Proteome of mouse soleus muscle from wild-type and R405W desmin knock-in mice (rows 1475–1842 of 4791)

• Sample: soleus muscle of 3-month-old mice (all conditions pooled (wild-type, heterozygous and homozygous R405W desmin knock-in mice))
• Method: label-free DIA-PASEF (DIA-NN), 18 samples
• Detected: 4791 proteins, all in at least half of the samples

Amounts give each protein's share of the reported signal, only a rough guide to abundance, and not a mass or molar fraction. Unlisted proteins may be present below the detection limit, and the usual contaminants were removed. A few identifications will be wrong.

Rank,Gene,Protein,Share (ppm),Seen in
1475,Arf6,ADP-ribosylation factor 6,72,18/18
1476,Tmem63b,Mechanosensitive cation channel TMEM63B,72,18/18
1477,Coq10b,"Coenzyme Q-binding protein COQ10 homolog B, mitochondrial",72,18/18
1478,Dusp23,Dual specificity protein phosphatase 23,72,18/18
1479,Psme3,Proteasome activator complex subunit 3,72,18/18
1480,Lars2,"Probable leucine--tRNA ligase, mitochondrial",72,18/18
1481,Fasn,Fatty acid synthase,72,18/18
1482,Ighg2b,Immunoglobulin heavy constant gamma 2B,71,18/18
1483,Cul2,Cullin-2,71,18/18
1484,Eif3l,Eukaryotic translation initiation factor 3 subunit L,71,18/18
1485,Cyth1,Cytohesin-1,71,18/18
1486,Maob,Amine oxidase [flavin-containing] B,71,18/18
1487,Csnk1a1,Casein kinase I isoform alpha,71,18/18
1488,Rapsn,43 kDa receptor-associated protein of the synapse,71,15/18
1489,Bckdhb,"2-oxoisovalerate dehydrogenase subunit beta, mitochondrial",71,18/18
1490,Cand1,Cullin-associated NEDD8-dissociated protein 1,71,18/18
1491,Arvcf,Splicing regulator ARVCF,71,18/18
1492,Trmt10c,tRNA methyltransferase 10 homolog C,71,18/18
1493,Nutf2,Nuclear transport factor 2,71,18/18
1494,Phyhd1,Phytanoyl-CoA dioxygenase domain-containing protein 1,71,18/18
1495,Ap2m1,AP-2 complex subunit mu,71,18/18
1496,Alkbh3,Alpha-ketoglutarate-dependent dioxygenase alkB homolog 3,71,18/18
1497,Gpd2,"Glycerol-3-phosphate dehydrogenase, mitochondrial",71,18/18
1498,Suox,"Sulfite oxidase, mitochondrial",71,18/18
1499,Fbxo32,F-box only protein 32,71,16/18
1500,Tmx3,Protein disulfide-isomerase TMX3,71,18/18
1501,Mrpl16,Large ribosomal subunit protein uL16m,71,18/18
1502,Rcsd1,CapZ-interacting protein,70,18/18
1503,Asah1,Acid ceramidase,70,18/18
1504,Ndrg1,Protein NDRG1,70,18/18
1505,Plg,Plasminogen,70,18/18
1506,Ndufaf2,NADH dehydrogenase [ubiquinone] 1 alpha subcomplex assembly factor 2,70,18/18
1507,Fn1,Fibronectin,70,18/18
1508,Egln1,Egl nine homolog 1,70,18/18
1509,Rpia,Ribose-5-phosphate isomerase,70,18/18
1510,Snrpd3,Small nuclear ribonucleoprotein Sm D3,70,18/18
1511,Cops7a,COP9 signalosome complex subunit 7a,70,18/18
1512,Pam16,Mitochondrial import inner membrane translocase subunit TIM16,70,18/18
1513,RtcA,RNA 3'-terminal phosphate cyclase,70,18/18
1514,Emd,Emerin,70,18/18
1515,Cnn3,Calponin-3,70,18/18
1516,Pon3,Serum paraoxonase/lactonase 3,70,18/18
1517,Septin11/Septin6/Septin8,Septin-11,69,18/18
1518,Ap1g1,AP-1 complex subunit gamma-1,69,18/18
1519,Csde1,Cold shock domain-containing protein E1,69,18/18
1520,Hdlbp,Vigilin,69,18/18
1521,Pgam5,"Serine/threonine-protein phosphatase PGAM5, mitochondrial",69,18/18
1522,Appl1,DCC-interacting protein 13-alpha,69,18/18
1523,Ubap2l,Ubiquitin-associated protein 2-like,69,18/18
1524,U2af2,Splicing factor U2AF 65 kDa subunit,69,18/18
1525,Spcs3,Signal peptidase complex subunit 3,69,18/18
1526,Lama3,Laminin subunit alpha-3,69,18/18
1527,Dusp29,Dual specificity phosphatase 29,69,18/18
1528,Mrpl37,Large ribosomal subunit protein mL37,69,18/18
1529,Bpgm,Bisphosphoglycerate mutase,69,18/18
1530,Lancl1,Glutathione S-transferase LANCL1,69,18/18
1531,Itsn1,Intersectin-1,69,18/18
1532,Scrn2,Secernin-2,69,18/18
1533,Dap3,Small ribosomal subunit protein mS29,69,18/18
1534,Drg1,Developmentally-regulated GTP-binding protein 1,69,18/18
1535,Ruvbl2,RuvB-like 2,69,18/18
1536,Ktn1,Kinectin,69,18/18
1537,Mrps34,Small ribosomal subunit protein mS34,69,18/18
1538,Col14a1,Collagen alpha-1(XIV) chain,69,18/18
1539,Ldhd,"Probable D-lactate dehydrogenase, mitochondrial",68,18/18
1540,Prr33,Proline-rich protein 33,68,18/18
1541,Sorbs2,Sorbin and SH3 domain-containing protein 2,68,18/18
1542,Chmp2a,Charged multivesicular body protein 2a,68,18/18
1543,Slc25a22,Mitochondrial glutamate carrier 1,68,18/18
1544,Rtn3,Reticulon-3,68,18/18
1545,Osbp,Oxysterol-binding protein 1,68,18/18
1546,Utp6,U3 small nucleolar RNA-associated protein 6 homolog,68,18/18
1547,Nek9,Serine/threonine-protein kinase Nek9,68,18/18
1548,Skt,Sickle tail protein,68,18/18
1549,Mrpl15,Large ribosomal subunit protein uL15m,68,18/18
1550,Eif2a,Eukaryotic translation initiation factor 2A,68,18/18
1551,Acacb,Acetyl-CoA carboxylase 2,68,18/18
1552,Napg,Gamma-soluble NSF attachment protein,68,18/18
1553,Nucb1,Nucleobindin-1,68,18/18
1554,Echdc1,Ethylmalonyl-CoA decarboxylase,68,18/18
1555,Rbmx/Rbmxl1,"RNA-binding motif protein, X chromosome",68,18/18
1556,Mettl26,Methyltransferase-like 26,68,18/18
1557,Epb41,Protein 4.1,67,18/18
1558,Fitm1,Fat storage-inducing transmembrane protein 1,67,18/18
1559,Parp3,Protein mono-ADP-ribosyltransferase PARP3,67,18/18
1560,Copa,Coatomer subunit alpha,67,18/18
1561,Pin1,Peptidyl-prolyl cis-trans isomerase NIMA-interacting 1,67,18/18
1562,Psmd14,26S proteasome non-ATPase regulatory subunit 14,67,18/18
1563,Rpn2,Dolichyl-diphosphooligosaccharide--protein glycosyltransferase subunit 2,67,18/18
1564,Cbr2,Carbonyl reductase [NADPH] 2,67,18/18
1565,Col4a1,Collagen alpha-1(IV) chain,67,18/18
1566,Naa15/Naa16,"N-alpha-acetyltransferase 15, NatA auxiliary subunit",67,18/18
1567,Mecp2,Methyl-CpG-binding protein 2,67,18/18
1568,Lemd2,LEM domain-containing protein 2,67,18/18
1569,Hspbp1,Hsp70-binding protein 1,67,18/18
1570,Mat2a,S-adenosylmethionine synthase isoform type-2,67,18/18
1571,Tbcb,Tubulin-folding cofactor B,67,18/18
1572,Eea1,Early endosome antigen 1,67,18/18
1573,Rcc1,Regulator of chromosome condensation,66,18/18
1574,Arpc1a,Actin-related protein 2/3 complex subunit 1A,66,18/18
1575,Purb,Transcriptional regulator protein Pur-beta,66,18/18
1576,Ptges3,Prostaglandin E synthase 3,66,18/18
1577,Abcb8,Mitochondrial potassium channel ATP-binding subunit,66,18/18
1578,Poldip2,Polymerase delta-interacting protein 2,66,18/18
1579,Ip6k3,Inositol hexakisphosphate kinase 3,66,14/18
1580,Vbp1,Prefoldin subunit 3,66,18/18
1581,Ift81,Intraflagellar transport protein 81 homolog,66,18/18
1582,Myh3,Myosin-3,66,18/18
1583,Cuta,Protein CutA,66,17/18
1584,Lsm12,Protein LSM12,66,18/18
1585,Tmed2,Transmembrane emp24 domain-containing protein 2,66,18/18
1586,Cul3,Cullin-3,65,18/18
1587,Tmed5,Transmembrane emp24 domain-containing protein 5,65,18/18
1588,Lgalsl,Galectin-related protein,65,17/18
1589,Pdia4,Protein disulfide-isomerase A4,65,18/18
1590,Ccdc43,Coiled-coil domain-containing protein 43,65,18/18
1591,Myoc,Myocilin,65,18/18
1592,Tars3,"Threonine--tRNA ligase 2, cytoplasmic",65,18/18
1593,Necap2,Adaptin ear-binding coat-associated protein 2,65,18/18
1594,Maea,E3 ubiquitin-protein transferase MAEA,65,17/18
1595,Isoc2a,Isochorismatase domain-containing protein 2A,65,18/18
1596,Dnajc8,DnaJ homolog subfamily C member 8,65,18/18
1597,Mtor,Serine/threonine-protein kinase mTOR,65,18/18
1598,Snd1,Staphylococcal nuclease domain-containing protein 1,65,18/18
1599,Ndufaf1,"Complex I intermediate-associated protein 30, mitochondrial",65,18/18
1600,Snrnp70,U1 small nuclear ribonucleoprotein 70 kDa,65,18/18
1601,Aimp2,Aminoacyl tRNA synthase complex-interacting multifunctional protein 2,65,18/18
1602,Nans,N-acetylneuraminate-9-phosphate synthase,64,18/18
1603,Ears2,"Nondiscriminating glutamyl-tRNA synthetase EARS2, mitochondrial",64,18/18
1604,Pdcd10,Programmed cell death protein 10,64,18/18
1605,Rpl14,Large ribosomal subunit protein eL14,64,18/18
1606,Prkaa2/Prkaa1,5'-AMP-activated protein kinase catalytic subunit alpha-2,64,18/18
1607,Cpox,"Oxygen-dependent coproporphyrinogen-III oxidase, mitochondrial",64,18/18
1608,Rhot1,Mitochondrial Rho GTPase 1,64,18/18
1609,Cep131,Centrosomal protein of 131 kDa,64,18/18
1610,Bltp2,Bridge-like lipid transfer protein family member 2,64,18/18
1611,Cilp,Cartilage intermediate layer protein 1,64,18/18
1612,Snap23,Synaptosomal-associated protein 23,64,18/18
1613,Metap1,Methionine aminopeptidase 1,64,18/18
1614,Abcb7,"Iron-sulfur clusters transporter ABCB7, mitochondrial",64,18/18
1615,Vat1l,Synaptic vesicle membrane protein VAT-1 homolog-like,64,17/18
1616,Kif5c/Kif5a/Kif5b,Kinesin heavy chain isoform 5C,64,18/18
1617,Usp9x,Ubiquitin carboxyl-terminal hydrolase 9X,64,18/18
1618,Clpp,"ATP-dependent Clp protease proteolytic subunit, mitochondrial",63,18/18
1619,Mecr,"Enoyl-[acyl-carrier-protein] reductase, mitochondrial",63,18/18
1620,Flii,Protein flightless-1 homolog,63,18/18
1621,Map2k1,Dual specificity mitogen-activated protein kinase kinase 1,63,18/18
1622,Mtarc2,Mitochondrial amidoxime reducing component 2,63,18/18
1623,Ca1,Carbonic anhydrase 1,63,18/18
1624,Akap12,A-kinase anchor protein 12,63,18/18
1625,Clint1,Clathrin interactor 1,63,18/18
1626,Rap1b,Ras-related protein Rap-1b,63,17/18
1627,Camk2d,Calcium/calmodulin-dependent protein kinase type II subunit delta,63,18/18
1628,Mfn1,Mitofusin-1,63,18/18
1629,Ppp6r3,Serine/threonine-protein phosphatase 6 regulatory subunit 3,63,18/18
1630,Mesd,LRP chaperone MESD,63,18/18
1631,Magoh/Magohb,Protein mago nashi homolog,63,17/18
1632,Ipo7,Importin-7,63,18/18
1633,Pm20d2,Xaa-Arg dipeptidase,63,18/18
1634,Srsf7,Serine/arginine-rich splicing factor 7,63,18/18
1635,Uba3,NEDD8-activating enzyme E1 catalytic subunit,63,18/18
1636,Dmac2l,"ATP synthase subunit s, mitochondrial",63,18/18
1637,Arg1,Arginase-1,63,16/18
1638,Mrpl13,Large ribosomal subunit protein uL13m,63,18/18
1639,Adck1,AarF domain-containing protein kinase 1,62,18/18
1640,Mapre2,Microtubule-associated protein RP/EB family member 2,62,18/18
1641,Uba2,SUMO-activating enzyme subunit 2,62,18/18
1642,Cd38,ADP-ribosyl cyclase/cyclic ADP-ribose hydrolase 1,62,17/18
1643,Prkg1,cGMP-dependent protein kinase 1,62,18/18
1644,Lars1,"Leucine--tRNA ligase, cytoplasmic",62,18/18
1645,Lrpap1,Alpha-2-macroglobulin receptor-associated protein,62,18/18
1646,Sec31a,Protein transport protein Sec31A,62,18/18
1647,Bag6,Large proline-rich protein BAG6,62,18/18
1648,Lrrfip2,Leucine-rich repeat flightless-interacting protein 2,62,18/18
1649,Sh3kbp1,SH3 domain-containing kinase-binding protein 1,62,18/18
1650,Stat5b,Signal transducer and activator of transcription 5B,62,18/18
1651,Itih4,"Inter alpha-trypsin inhibitor, heavy chain 4",62,18/18
1652,Gfer,FAD-linked sulfhydryl oxidase ALR,61,18/18
1653,Atp6v1c1,V-type proton ATPase subunit C 1,61,18/18
1654,Hyou1,Hypoxia up-regulated protein 1,61,18/18
1655,Nt5c3b,7-methylguanosine phosphate-specific 5'-nucleotidase,61,18/18
1656,Sirt2,NAD-dependent protein deacetylase sirtuin-2,61,18/18
1657,Mrpl45,Large ribosomal subunit protein mL45,61,18/18
1658,Guk1,Guanylate kinase,61,18/18
1659,Cspg4,Chondroitin sulfate proteoglycan 4,61,18/18
1660,Paf1,RNA polymerase II-associated factor 1 homolog,61,18/18
1661,Chmp1a,Charged multivesicular body protein 1a,61,18/18
1662,Sorbs3,Vinexin,61,18/18
1663,Srp68,Signal recognition particle subunit SRP68,61,18/18
1664,Tmem43,Transmembrane protein 43,61,18/18
1665,Psmd5,26S proteasome non-ATPase regulatory subunit 5,61,18/18
1666,Csnk2b,Casein kinase II subunit beta,60,18/18
1667,Ppp1r2,Protein phosphatase inhibitor 2,60,17/18
1668,Mybbp1a,Myb-binding protein 1A,60,18/18
1669,Mapk9,Mitogen-activated protein kinase 9,60,18/18
1670,Xpo1,Exportin-1,60,18/18
1671,Coq4,"Ubiquinone biosynthesis protein COQ4 homolog, mitochondrial",60,18/18
1672,Dhx9,ATP-dependent RNA helicase A,60,18/18
1673,Arl2,ADP-ribosylation factor-like protein 2,60,18/18
1674,S100a10,Protein S100-A10,60,18/18
1675,Tsfm,"Elongation factor Ts, mitochondrial",60,18/18
1676,Ap2a1,AP-2 complex subunit alpha-1,60,18/18
1677,Isg15,Ubiquitin-like protein ISG15,60,18/18
1678,Myadm,Myeloid-associated differentiation marker,60,18/18
1679,Nploc4,Nuclear protein localization protein 4 homolog,60,18/18
1680,Prpf19,Pre-mRNA-processing factor 19,60,18/18
1681,Isoc1,Isochorismatase domain-containing protein 1,60,18/18
1682,Lancl2,LanC-like protein 2,60,18/18
1683,Klc4,Kinesin light chain 4,60,18/18
1684,Nt5dc3,5'-nucleotidase domain-containing protein 3,60,18/18
1685,Dcaf11,DDB1- and CUL4-associated factor 11,60,18/18
1686,Mrpl39,Large ribosomal subunit protein mL39,60,18/18
1687,Calm2/Calm1/Calm3,Calmodulin-2,60,18/18
1688,Ndufb9,NADH dehydrogenase [ubiquinone] 1 beta subcomplex subunit 9,60,18/18
1689,Ctsb,Cathepsin B,60,18/18
1690,Pcolce,Procollagen C-endopeptidase enhancer 1,60,18/18
1691,Txndc17,Thioredoxin domain-containing protein 17,60,18/18
1692,Ccdc124,Coiled-coil domain-containing protein 124,59,18/18
1693,Pakap,PALM2-AKAP2 fusion protein,59,18/18
1694,Ubfd1,Ubiquitin domain-containing protein UBFD1,59,18/18
1695,Prph,Peripherin,59,18/18
1696,Htra4/Htra2,Serine protease HTRA4,59,18/18
1697,Coro1a,Coronin-1A,59,18/18
1698,Cma1,Chymase,59,18/18
1699,Mrpl17,Large ribosomal subunit protein bL17m,59,18/18
1700,Vps36,Vacuolar protein-sorting-associated protein 36,59,18/18
1701,Nt5c,"5'(3')-deoxyribonucleotidase, cytosolic type",59,18/18
1702,Esam,Endothelial cell-selective adhesion molecule,59,18/18
1703,Stbd1,Starch-binding domain-containing protein 1,59,18/18
1704,Szrd1,SUZ RNA-binding domain-containing,59,18/18
1705,Spag9,C-Jun-amino-terminal kinase-interacting protein 4,59,18/18
1706,Gfus,GDP-L-fucose synthase,59,18/18
1707,Mars1,"Methionine--tRNA ligase, cytoplasmic",59,18/18
1708,Ppil1,Peptidyl-prolyl cis-trans isomerase-like 1,59,18/18
1709,Steap4,Metalloreductase STEAP4,59,18/18
1710,Cbx3,Chromobox protein homolog 3,59,18/18
1711,Gmfb,Glia maturation factor beta,59,18/18
1712,Parvb,Beta-parvin,59,18/18
1713,Golga2,Golgin subfamily A member 2,59,18/18
1714,Lamtor3,Ragulator complex protein LAMTOR3,59,18/18
1715,Kpna4,Importin subunit alpha-3,58,18/18
1716,Lman2,Vesicular integral-membrane protein VIP36,58,18/18
1717,Cwc27,Spliceosome-associated protein CWC27 homolog,58,18/18
1718,Acsf2,"Medium-chain acyl-CoA ligase ACSF2, mitochondrial",58,18/18
1719,Itih5,Inter-alpha-trypsin inhibitor heavy chain H5,58,18/18
1720,Orm1,Alpha-1-acid glycoprotein 1,58,18/18
1721,Ube2q1,Ubiquitin-conjugating enzyme E2 Q1,58,18/18
1722,Mrps14,Small ribosomal subunit protein uS14m,58,18/18
1723,Serpina6,Corticosteroid-binding globulin,58,18/18
1724,Itfg1,T-cell immunomodulatory protein,58,18/18
1725,Ganab,Neutral alpha-glucosidase AB,58,18/18
1726,Rnf114,E3 ubiquitin-protein ligase RNF114,58,17/18
1727,Clasp1,CLIP-associating protein 1,58,18/18
1728,Myl9,Myosin regulatory light polypeptide 9,58,18/18
1729,Dcaf7,DDB1- and CUL4-associated factor 7,58,18/18
1730,Actr10,Actin-related protein 10,58,18/18
1731,Ube2i,SUMO-conjugating enzyme UBC9,58,18/18
1732,Afg2a,ATPase family gene 2 protein homolog A,58,18/18
1733,Eml2,Echinoderm microtubule-associated protein-like 2,58,18/18
1734,Ttc38,Tetratricopeptide repeat protein 38,58,18/18
1735,Oxa1l,Mitochondrial inner membrane protein OXA1L,58,18/18
1736,Pdcl3,Phosducin-like protein 3,58,18/18
1737,Gmps,GMP synthase [glutamine-hydrolyzing],58,18/18
1738,Ecm2,Extracellular matrix protein 2,58,17/18
1739,Dpep1,Dipeptidase 1,58,18/18
1740,Nagk,N-acetyl-D-glucosamine kinase,58,18/18
1741,Atg3,Ubiquitin-like-conjugating enzyme ATG3,57,18/18
1742,Ap1b1,AP-1 complex subunit beta-1,57,18/18
1743,Acly,ATP-citrate synthase,57,18/18
1744,Hmgn5,High mobility group nucleosome-binding domain-containing protein 5,57,18/18
1745,Tbrg4,FAST kinase domain-containing protein 4,57,18/18
1746,Abra,Actin-binding Rho-activating protein,57,18/18
1747,Ptbp1/Ptbp3,Polypyrimidine tract-binding protein 1,57,18/18
1748,Pym1,Partner of Y14 and mago,57,18/18
1749,Apex1,DNA repair nuclease/redox regulator APEX1,57,18/18
1750,Agk,"Acylglycerol kinase, mitochondrial",57,18/18
1751,Paip1,Polyadenylate-binding protein-interacting protein 1,57,18/18
1752,Tsg101,Tumor susceptibility gene 101 protein,57,18/18
1753,Mrps5,Small ribosomal subunit protein uS5m,57,18/18
1754,Nedd8,Ubiquitin-like protein NEDD8,57,18/18
1755,Mup6/Mup17/Mup18/…,Major urinary protein 6,57,17/18
1756,Hprt1,Hypoxanthine-guanine phosphoribosyltransferase,56,18/18
1757,Cox7c,"Cytochrome c oxidase subunit 7C, mitochondrial",56,18/18
1758,Mrps2,Small ribosomal subunit protein uS2m,56,18/18
1759,Nmnat3,Nicotinamide/nicotinic acid mononucleotide adenylyltransferase 3,56,18/18
1760,Tceal5/Tceal3,Transcription elongation factor A protein-like 5,56,18/18
1761,Arf4,ADP-ribosylation factor 4,56,18/18
1762,Mettl21c,Protein-lysine methyltransferase METTL21C,56,18/18
1763,Hnrnpul1,Heterogeneous nuclear ribonucleoprotein U-like protein 1,56,18/18
1764,Txndc5,Thioredoxin domain-containing protein 5,56,18/18
1765,Huwe1,E3 ubiquitin-protein ligase HUWE1,56,18/18
1766,Arfgap2,ADP-ribosylation factor GTPase-activating protein 2,56,18/18
1767,Hspa12a,Heat shock 70 kDa protein 12A,56,18/18
1768,Nudcd3,NudC domain-containing protein 3,56,18/18
1769,Adam17,Disintegrin and metalloproteinase domain-containing protein 17,56,17/18
1770,Acy1,Aminoacylase-1,56,18/18
1771,Ric8a/Ric8b,Chaperone Ric-8A,56,18/18
1772,Ctnna1/Ctnna2,Catenin alpha-1,56,18/18
1773,Mrps15,Small ribosomal subunit protein uS15m,56,18/18
1774,Smpx,Small muscular protein,56,18/18
1775,Psme4,Proteasome activator complex subunit 4,55,18/18
1776,Rnpep,Aminopeptidase B,55,18/18
1777,Stx12,Syntaxin-12,55,18/18
1778,Tbc1d17,TBC1 domain family member 17,55,18/18
1779,Scfd1,Sec1 family domain-containing protein 1,55,18/18
1780,Snrpa1,U2 small nuclear ribonucleoprotein A',55,18/18
1781,Tmx4,Thioredoxin-related transmembrane protein 4,55,18/18
1782,Cacnb3,Voltage-dependent L-type calcium channel subunit beta-3,55,18/18
1783,Txnrd2,"Thioredoxin reductase 2, mitochondrial",55,18/18
1784,Rexo2,"Oligoribonuclease, mitochondrial",55,18/18
1785,Wdr37,WD repeat-containing protein 37,55,18/18
1786,Nrbp1,Nuclear receptor-binding protein,55,18/18
1787,Mrpl22,Large ribosomal subunit protein uL22m,55,18/18
1788,Ykt6,Synaptobrevin homolog YKT6,55,18/18
1789,Rabggta,Geranylgeranyl transferase type-2 subunit alpha,55,18/18
1790,Snf8,Vacuolar-sorting protein SNF8,55,18/18
1791,Fnta,Protein farnesyltransferase/geranylgeranyltransferase type-1 subunit alpha,55,18/18
1792,Bola1,BolA-like protein 1,55,18/18
1793,Gcat,"2-amino-3-ketobutyrate coenzyme A ligase, mitochondrial",55,18/18
1794,Ddah2,Putative hydrolase DDAH2,54,17/18
1795,Itih3,Inter-alpha-trypsin inhibitor heavy chain H3,54,18/18
1796,Acss2,"Acetyl-coenzyme A synthetase, cytoplasmic",54,18/18
1797,Mrps26,Small ribosomal subunit protein mS26,54,18/18
1798,Mcat,"Malonyl-CoA-acyl carrier protein transacylase, mitochondrial",54,18/18
1799,Glrx,Glutaredoxin-1,54,18/18
1800,Cobl,Protein cordon-bleu,54,18/18
1801,Akt1s1,Proline-rich AKT1 substrate 1,54,18/18
1802,Mrpl1,Large ribosomal subunit protein uL1m,54,18/18
1803,Nup98,Nuclear pore complex protein Nup98-Nup96,54,18/18
1804,H6pd,GDH/6PGL endoplasmic bifunctional protein,54,18/18
1805,Ppcs,Phosphopantothenate--cysteine ligase,54,18/18
1806,Bag1,BAG family molecular chaperone regulator 1,54,18/18
1807,Eif2b1,Translation initiation factor eIF2B subunit alpha,54,18/18
1808,Mylk,"Myosin light chain kinase, smooth muscle",54,18/18
1809,Usp13,Ubiquitin carboxyl-terminal hydrolase 13,54,18/18
1810,Gss,Glutathione synthetase,54,18/18
1811,Cnpy2,Protein canopy homolog 2,54,18/18
1812,Ptk2b,Protein-tyrosine kinase 2-beta,54,16/18
1813,Mat2b,Methionine adenosyltransferase 2 subunit beta,54,18/18
1814,Tom1l2,TOM1-like protein 2,54,18/18
1815,Mlec,Malectin,54,18/18
1816,Myl4,Myosin light chain 4,54,17/18
1817,Tor1aip2,Torsin-1A-interacting protein 2,53,18/18
1818,Mrpl18,Large ribosomal subunit protein uL18m,53,18/18
1819,Atpaf2,ATP synthase mitochondrial F1 complex assembly factor 2,53,18/18
1820,Kif21a,Kinesin-like protein KIF21A,53,17/18
1821,Ube2g1,Ubiquitin-conjugating enzyme E2 G1,53,18/18
1822,Atp6v1e1/Atp6v1e2,V-type proton ATPase subunit E 1,53,18/18
1823,Fbxo40,F-box only protein 40,53,18/18
1824,Tbca,Tubulin-specific chaperone A,53,18/18
1825,Fscn1,Fascin,53,18/18
1826,Copg1,Coatomer subunit gamma-1,53,18/18
1827,Sntb2,Beta-2-syntrophin,53,18/18
1828,Itga1,Integrin alpha-1,53,18/18
1829,Sqor,"Sulfide:quinone oxidoreductase, mitochondrial",53,18/18
1830,Cutc,Copper homeostasis protein cutC homolog,53,18/18
1831,As3mt,Arsenite methyltransferase,53,18/18
1832,Hook3,Protein Hook homolog 3,53,18/18
1833,Lrrc2,Leucine-rich repeat-containing protein 2,53,18/18
1834,Nudt8,Mitochondrial coenzyme A diphosphatase NUDT8,53,18/18
1835,Naa10/Naa11,N-alpha-acetyltransferase 10,53,18/18
1836,Tsc2,Tuberin,52,18/18
1837,Mrps30,Large ribosomal subunit protein mL65,52,18/18
1838,Podxl,Podocalyxin,52,18/18
1839,Ckap4,Cytoskeleton-associated protein 4,52,18/18
1840,Eif3m,Eukaryotic translation initiation factor 3 subunit M,52,18/18
1841,Ubl4a,Ubiquitin-like protein 4A,52,18/18
1842,Nfib,Nuclear factor 1 B-type,52,18/18